## Thioredoxin domain-containing protein 9 homolog (At2g18990), Arabidopsis thaliana

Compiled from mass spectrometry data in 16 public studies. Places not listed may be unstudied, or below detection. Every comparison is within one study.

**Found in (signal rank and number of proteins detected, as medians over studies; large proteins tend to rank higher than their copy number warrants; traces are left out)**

* seedling; rank 2100 of 5000 (7 studies, 1300 to 3900)
* rosette; rank 2300 of 4600 (2 studies, 1800 to 2800)
* root; rank 3000 of 4800 (3 studies, 2300 to 4300)
* whole plant; rank 4100 of 7700 (2 studies, 2900 to 5300)

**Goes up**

* seeds of Arabidopsis thaliana accession Col-0 | imbibed (48 h) vs after-ripened seeds, monosomal fraction | 17× (n=3)
* seeds of Arabidopsis thaliana accession Col-0 | imbibed (48 h) vs freshly harvested seeds, polysomal fraction | 3.9× (n=3)
* seeds of Arabidopsis thaliana accession Cvi-0 | imbibed (48 h) vs after-ripened seeds, monosomal fraction | 2.6× (n=3)

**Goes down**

* seeds of Arabidopsis thaliana accession Cvi-0 vs seeds of Arabidopsis thaliana accession Col-0 | Cvi-0 vs Col-0, imbibed seeds, monosomal fraction | 2.1× (n=3)
* Arabidopsis thaliana Col-0 plants | carbon starvation vs control with carbon | 8× (n=4)
* Arabidopsis thaliana plants | carbon starvation vs control with carbon, in atg5 knockout | 4.6× (n=4)
* Arabidopsis thaliana plants | nitrogen starvation vs control with nitrogen, in atg5 knockout | 1.5× (n=4)
* Arabidopsis thaliana plants | carbon starvation vs control with carbon, in atg7 knockout | 3.1× (n=4); this study has 2 more such comparisons

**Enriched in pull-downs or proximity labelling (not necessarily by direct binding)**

* click-enriched newly synthesized proteins from Arabidopsis thaliana seedlings | AHA-labelled click enrichment vs no-AHA control | quantified only in AHA unstressed (n=4)